**PE 33:2**

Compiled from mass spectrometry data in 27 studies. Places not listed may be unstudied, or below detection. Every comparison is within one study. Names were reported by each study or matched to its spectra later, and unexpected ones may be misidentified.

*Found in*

- blood plasma (Homo sapiens) | 5 studies
- liver (Mus musculus) | 4 studies
- sciatic nerve (Mus musculus) | 3 studies
- Huh-7 Lok cells (Homo sapiens) | 2 studies
- kidney (Mus musculus) | 2 studies
- skeletal muscle (Mus musculus) | 2 studies
- eggs (Aedes albopictus) | 1 study
- head (Drosophila melanogaster) | 1 study
- Huh7 cells (Homo sapiens) | 1 study
- blood serum (Homo sapiens) | 1 study
- pancreatic cyst fluid (Homo sapiens) | 1 study
- skeletal muscle (Homo sapiens) | 1 study
- muscle (Homo sapiens) | 1 study
- prostate (Homo sapiens) | 1 study
- umbilical cord blood plasma (Homo sapiens) | 1 study
- cord blood plasma (Homo sapiens) | 1 study
- MIA PaCa-2 cells (Homo sapiens) | 1 study
- brown adipose tissue (Mus musculus) | 1 study
- feces (Mus musculus) | 1 study
- small intestine (Mus musculus) | 1 study
- retina (Mus musculus) | 1 study
- blood plasma (Mus musculus) | 1 study
- dorsal root ganglion (Mus musculus) | 1 study
- cecum (Mus musculus with Bacteroides thetaiotaomicron) | 1 study
- blood plasma (Rattus norvegicus) | 1 study
- distal colon (Rattus norvegicus) | 1 study
- colon (Rattus norvegicus) | 1 study
- intestinal neoplasm (Rattus norvegicus) | 1 study

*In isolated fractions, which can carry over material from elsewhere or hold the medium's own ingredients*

- gastrocnemius muscle, mitochondria (Rattus norvegicus) | 1 study

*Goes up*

- maternal blood plasma from pregnant women | delivery vs first trimester | 2.3× (n=56)
- plasma of pregnant women | delivery vs first trimester | 1.8× (n=44)

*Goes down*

- caecal samples of germ-free C57BL/6 mice colonized with Bacteroides thetaiotaomicron | SPT knockout B. thetaiotaomicron vs wild-type B. thetaiotaomicron colonization | 2.3× (n=6)
- colon of rats | fish oil vs no fish oil, both with AOM | 2× (n=3)
- intracellular metabolites of Sinorhizobium meliloti Rm2011 cells grown in M9 minimal medium with sucrose | pSymA deletion vs wild type | 1.6× (n=5)

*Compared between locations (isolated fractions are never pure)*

- Homo sapiens | cord blood vs first trimester maternal plasma | 3.7× lower (n=44)